== VIT_12s0035g00760 ATP phosphoribosyltransferase in Vitis vinifera ==

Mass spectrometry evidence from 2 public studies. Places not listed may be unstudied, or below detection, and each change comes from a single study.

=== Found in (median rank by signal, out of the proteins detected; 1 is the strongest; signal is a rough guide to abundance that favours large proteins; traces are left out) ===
- leaf: #780 of 2900 (1 study)
- leaf (Vitis vinifera with Grapevine red blotch virus): #870 of 3000 (1 study)
- young leaf (Vitis vinifera with Grapevine red blotch virus): #1000 of 2400 (1 study)
- young leaf: #1200 of 2400 (1 study)
- berry mesocarp: #900 of 1400 (1 study)
- leaf petiole (Vitis vinifera with Grapevine red blotch virus): #2500 of 4000 (1 study)

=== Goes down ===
- berry mesocarp of Niagara Rosada grapevine | veraison vs pre-veraison | 2.4x (n=3)